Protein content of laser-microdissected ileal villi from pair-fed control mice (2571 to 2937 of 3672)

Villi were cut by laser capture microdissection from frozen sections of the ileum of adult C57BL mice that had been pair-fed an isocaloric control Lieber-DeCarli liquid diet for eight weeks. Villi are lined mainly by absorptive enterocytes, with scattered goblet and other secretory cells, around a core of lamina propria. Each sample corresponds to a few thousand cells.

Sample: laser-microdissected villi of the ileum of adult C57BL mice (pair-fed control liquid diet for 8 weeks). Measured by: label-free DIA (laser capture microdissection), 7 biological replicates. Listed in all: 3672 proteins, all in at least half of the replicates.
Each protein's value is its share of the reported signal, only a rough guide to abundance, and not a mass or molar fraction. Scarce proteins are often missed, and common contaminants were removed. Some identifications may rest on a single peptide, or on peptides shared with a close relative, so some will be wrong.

2571. Ykt6  33 ppm
2572. Inpp5j  33 ppm
2573. Tjp2  33 ppm
2574. Efcab14  33 ppm
2575. Cycs  33 ppm
2576. Tmem260  33 ppm
2577. Hint3  33 ppm
2578. Adipoq  33 ppm
2579. Irak2  33 ppm
2580. Ubl3  33 ppm
2581. Pdlim2  33 ppm
2582. Dop1b  33 ppm
2583. Xrcc6  33 ppm
2584. Exoc5  33 ppm
2585. Chst14  33 ppm
2586. Pycr3  33 ppm
2587. Kdelr2  33 ppm
2588. Daxx  33 ppm
2589. Pycr2  33 ppm
2590. Tacc2  33 ppm
2591. Paf1  32 ppm
2592. Acot4  32 ppm
2593. Washc1  32 ppm
2594. Gdpd2  32 ppm
2595. Pdha1  32 ppm
2596. Cnep1r1  32 ppm
2597. Slc4a7  32 ppm
2598. Ush1c  32 ppm
2599. Sorbs1  32 ppm
2600. Sting1  32 ppm
2601. Mrpl24  32 ppm
2602. Gphn  32 ppm
2603. Kdelr3  32 ppm
2604. Hnrnpl  32 ppm
2605. Bst2  32 ppm
2606. Tmod3  32 ppm
2607. Nup62  32 ppm
2608. Ugdh  32 ppm
2609. Prpf4  32 ppm
2610. Spata7  32 ppm
2611. Ctsz  32 ppm
2612. Tmem126b  32 ppm
2613. Fcho2  32 ppm
2614. Ptcd1  32 ppm
2615. Ndufa5  32 ppm
2616. Pet100  32 ppm
2617. Cog4  32 ppm
2618. P01723, Ig lambda-1 chain V region  32 ppm
2619. Nt5e  32 ppm
2620. Gstm5  32 ppm
2621. Smim7  32 ppm
2622. Mrpl37  32 ppm
2623. Apoc1  32 ppm
2624. Wdr18  32 ppm
2625. Sgpp1  32 ppm
2626. Gng5  32 ppm
2627. Eif3g  32 ppm
2628. Arhgef7  32 ppm
2629. Nfix  32 ppm
2630. Nat2  31 ppm
2631. Elp4  31 ppm
2632. Ctnna2  31 ppm
2633. Trappc3  31 ppm
2634. Nacc1  31 ppm
2635. Rnf149  31 ppm
2636. Rrp9  31 ppm
2637. Inpp5a  31 ppm
2638. Cog8  31 ppm
2639. Srsf3  31 ppm
2640. Epb41l4b  31 ppm
2641. Sart3  31 ppm
2642. Cyp27a1  31 ppm
2643. Mtpn  31 ppm
2644. Naa35  31 ppm
2645. Golga1  31 ppm
2646. Lrch4  31 ppm
2647. Pbrm1  31 ppm
2648. Tubg2  31 ppm
2649. Grk2  31 ppm
2650. Gm12250  31 ppm
2651. Gps1  31 ppm
2652. Sf1  31 ppm
2653. Evpl  31 ppm
2654. Fam210b  31 ppm
2655. Taok3  31 ppm
2656. Clpx  31 ppm
2657. Hccs  31 ppm
2658. Cpox  31 ppm
2659. Tcerg1  31 ppm
2660. Ubl4a  31 ppm
2661. Sbno1  31 ppm
2662. Heatr5b  31 ppm
2663. Retsat  30 ppm
2664. Fgd4  30 ppm
2665. Bet1  30 ppm
2666. Rasa4  30 ppm
2667. Hmgn5  30 ppm
2668. Abcd4  30 ppm
2669. Cnn1  30 ppm
2670. Farsb  30 ppm
2671. Coq8a  30 ppm
2672. Gnl1  30 ppm
2673. Mms19  30 ppm
2674. Ppp4c  30 ppm
2675. Rdh13  30 ppm
2676. B4galt4  30 ppm
2677. Pex26  30 ppm
2678. Cuzd1  30 ppm
2679. Map2k1  30 ppm
2680. Pgls  30 ppm
2681. Akap12  30 ppm
2682. Bckdk  30 ppm
2683. Prep  30 ppm
2684. Nagk  30 ppm
2685. Slain2  30 ppm
2686. Carmil2  30 ppm
2687. Zdhhc21  30 ppm
2688. Dis3  30 ppm
2689. Bltp1  30 ppm
2690. Specc1l  30 ppm
2691. Sars1  30 ppm
2692. Mtfmt  30 ppm
2693. Gstm1  30 ppm
2694. Aimp2  30 ppm
2695. Ppp3ca  30 ppm
2696. Utp6  30 ppm
2697. Arhgap18  30 ppm
2698. Srgap3  30 ppm
2699. Edc4  30 ppm
2700. Mfsd9  30 ppm
2701. Tmem54  30 ppm
2702. Wrnip1  30 ppm
2703. Cyria  30 ppm
2704. Tsg101  30 ppm
2705. Adss2  30 ppm
2706. Slk  30 ppm
2707. Golph3l  30 ppm
2708. Slc44a2  30 ppm
2709. Nat10  30 ppm
2710. Clcn3  29 ppm
2711. Endog  29 ppm
2712. Smarca2  29 ppm
2713. Pom121  29 ppm
2714. Lamb2  29 ppm
2715. Dnajb6  29 ppm
2716. Hdgf  29 ppm
2717. Ftsj3  29 ppm
2718. Ces2a  29 ppm
2719. Vkorc1l1  29 ppm
2720. Plbd1  29 ppm
2721. Cmpk2  29 ppm
2722. Gdi1  29 ppm
2723. Col5a2  29 ppm
2724. Znf638  29 ppm
2725. Tlr3  29 ppm
2726. Fam114a1  29 ppm
2727. Gpr108  29 ppm
2728. Slc9a1  29 ppm
2729. Rfc2  29 ppm
2730. Btnl2  29 ppm
2731. Arpc3  29 ppm
2732. P18528, Ig heavy chain V region 6.96  29 ppm
2733. Nras  29 ppm
2734. Smu1  29 ppm
2735. Grpel1  29 ppm
2736. Trim26  29 ppm
2737. P2rx4  29 ppm
2738. Arhgef2  29 ppm
2739. Xpo5  29 ppm
2740. Maco1  29 ppm
2741. Ddx42  29 ppm
2742. Cyp2j6  29 ppm
2743. Arhgef16  29 ppm
2744. Rbfox3  29 ppm
2745. Iigp1  29 ppm
2746. Usp39  29 ppm
2747. Cul5  29 ppm
2748. Inppl1  28 ppm
2749. Mthfd1l  28 ppm
2750. Mcm7  28 ppm
2751. Eif4g3  28 ppm
2752. Atf7ip  28 ppm
2753. Dnajc9  28 ppm
2754. Cdca8  28 ppm
2755. Paxbp1  28 ppm
2756. Washc2  28 ppm
2757. Vti1a  28 ppm
2758. Dennd2d  28 ppm
2759. Sdr39u1  28 ppm
2760. Purb  28 ppm
2761. Rpp30  28 ppm
2762. Med23  28 ppm
2763. Wapl  28 ppm
2764. Nfia  28 ppm
2765. Cul4b  28 ppm
2766. Smarcc1  28 ppm
2767. Aco1  28 ppm
2768. Htt  28 ppm
2769. Nlrc4  28 ppm
2770. Mboat1  28 ppm
2771. Tars1  28 ppm
2772. Coq7  28 ppm
2773. Coro1a  28 ppm
2774. Ndufs4  28 ppm
2775. Specc1  28 ppm
2776. Ap5z1  28 ppm
2777. Entpd7  28 ppm
2778. Luc7l2  28 ppm
2779. S100a16  28 ppm
2780. Slc16a3  28 ppm
2781. Txlna  28 ppm
2782. Rras2  28 ppm
2783. Abcc4  28 ppm
2784. Trip13  28 ppm
2785. Csnk1g2/Csnk1g3  28 ppm
2786. Pcnt  27 ppm
2787. Vasp  27 ppm
2788. Vtn  27 ppm
2789. Ggt6  27 ppm
2790. Pdk1  27 ppm
2791. Pde12  27 ppm
2792. Kcnq1  27 ppm
2793. Pgp  27 ppm
2794. Edem3  27 ppm
2795. Get4  27 ppm
2796. Mrpl21  27 ppm
2797. Ostc  27 ppm
2798. Smap2  27 ppm
2799. Sart1  27 ppm
2800. Rrp12  27 ppm
2801. Sct  27 ppm
2802. Pdia5  27 ppm
2803. Limk2  27 ppm
2804. Vps39  27 ppm
2805. Ddi2  27 ppm
2806. Nln  27 ppm
2807. Snx12  27 ppm
2808. Maip1  27 ppm
2809. Mptx1  27 ppm
2810. Ca12  27 ppm
2811. B3galt6  27 ppm
2812. Arpc5l  27 ppm
2813. Arfgap1  27 ppm
2814. IntS13  27 ppm
2815. Ptpn6  27 ppm
2816. Ank3  26 ppm
2817. Zfyve1  26 ppm
2818. Saraf  26 ppm
2819. Pogz  26 ppm
2820. Selenof  26 ppm
2821. Arih1  26 ppm
2822. Aifm2  26 ppm
2823. Sft2d2  26 ppm
2824. Sys1  26 ppm
2825. Nfyc  26 ppm
2826. Pdlim7  26 ppm
2827. Dkc1  26 ppm
2828. Slc35a1  26 ppm
2829. Ralgapa2  26 ppm
2830. Derl3  26 ppm
2831. Wdr43  26 ppm
2832. RtcA  26 ppm
2833. Rptor  26 ppm
2834. Ptpa  26 ppm
2835. Tns2  26 ppm
2836. P01654, Ig kappa chain V-III region PC 2880/PC 1229  26 ppm
2837. Creb1  26 ppm
2838. Ccs  26 ppm
2839. Tex264  26 ppm
2840. Lrrc8c  26 ppm
2841. Atg3  26 ppm
2842. Prrc2c  26 ppm
2843. Tgoln1  26 ppm
2844. Chmp2b  26 ppm
2845. Arf2  26 ppm
2846. Mtnd5  26 ppm
2847. Mlxipl  26 ppm
2848. Calml4  26 ppm
2849. Rpl29  26 ppm
2850. Pik3ap1  26 ppm
2851. Pard6b  26 ppm
2852. Ddx39a  26 ppm
2853. Arrb1  26 ppm
2854. Wdr37  26 ppm
2855. Fam83b  26 ppm
2856. Yy1  26 ppm
2857. Cpsf3  26 ppm
2858. Cog1  25 ppm
2859. Ranbp3  25 ppm
2860. Dbnl  25 ppm
2861. Lrrfip1  25 ppm
2862. Thop1  25 ppm
2863. Serpina3k  25 ppm
2864. Ndufa12  25 ppm
2865. Tyk2  25 ppm
2866. Imp3  25 ppm
2867. Bcl2l1  25 ppm
2868. Tbc1d8b  25 ppm
2869. Ttr  25 ppm
2870. Atp6v1h  25 ppm
2871. Sh3bgrl  25 ppm
2872. Ddb1  25 ppm
2873. Dock2  25 ppm
2874. Alpl  25 ppm
2875. Syt1  25 ppm
2876. Tspan31/Tspan13  25 ppm
2877. Tcea3  25 ppm
2878. Serpina1a/Serpina1c  25 ppm
2879. Tjp1  25 ppm
2880. Papss1  25 ppm
2881. Ptpre  25 ppm
2882. Psma2  25 ppm
2883. Gnai1  25 ppm
2884. Camk1d  24 ppm
2885. Synpo  24 ppm
2886. Mtfr1l  24 ppm
2887. Use1  24 ppm
2888. Rnf128  24 ppm
2889. Ppil2  24 ppm
2890. Egfr  24 ppm
2891. Crygd/Cryga/Cryge/…  24 ppm
2892. Ppme1  24 ppm
2893. Slc25a40  24 ppm
2894. Slc7a8  24 ppm
2895. Itih2  24 ppm
2896. Tmed3  24 ppm
2897. Uprt  24 ppm
2898. Galnt2  24 ppm
2899. Acp2  24 ppm
2900. Psmd6  24 ppm
2901. Fbxo22  24 ppm
2902. Tbc1d23  24 ppm
2903. Ethe1  24 ppm
2904. Fermt3  24 ppm
2905. Ddx19a  24 ppm
2906. Hmgb3  24 ppm
2907. Desi2  24 ppm
2908. Pwp2  24 ppm
2909. Pum3  24 ppm
2910. Ppp1r9b  24 ppm
2911. Vbp1  24 ppm
2912. Ncapd2  24 ppm
2913. Ankrd28  24 ppm
2914. Thy1  24 ppm
2915. Panx1  24 ppm
2916. Synrg  24 ppm
2917. Tmem41a  24 ppm
2918. Mrpl16  24 ppm
2919. Rps6ka4  24 ppm
2920. Ufm1  24 ppm
2921. Eif2b2  24 ppm
2922. Rxra  24 ppm
2923. Cux1  24 ppm
2924. Acot8  24 ppm
2925. Tns3  24 ppm
2926. Cela3b  24 ppm
2927. Ankh  24 ppm
2928. Epb41l5  24 ppm
2929. Psmb2  24 ppm
2930. Pip4k2c  24 ppm
2931. Rars2  24 ppm
2932. Ccny  23 ppm
2933. Uqcc4  23 ppm
2934. Pias1  23 ppm
2935. Rhoa  23 ppm
2936. Hnrnpul1  23 ppm
2937. Dido1  23 ppm